== Agmatinase (AGMAT) in Sus scrofa ==

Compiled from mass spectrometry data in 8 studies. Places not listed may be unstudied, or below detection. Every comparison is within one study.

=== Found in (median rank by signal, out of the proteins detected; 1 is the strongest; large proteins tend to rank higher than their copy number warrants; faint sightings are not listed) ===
• liver; #90 of 3700 (2 studies, 52 to 130)
• kidney; #400 of 3300 (1 study)
• pancreas; #820 of 6500 (2 studies, 220 to 1400)
• glomerulus; #590 of 1400 (1 study)
• ileum; #1500 of 3300 (1 study)
• duodenum; #1600 of 3500 (1 study)
• jejunum; #2100 of 3500 (1 study)

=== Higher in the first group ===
• 240 days vs 60 days of age — backfat of Ningxiang barrow pigs — 2.7-fold (n=3)

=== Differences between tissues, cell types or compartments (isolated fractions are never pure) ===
• jejunum vs proximal colon — gastrointestinal mucus of adult pig — 1.6-fold higher (n=3)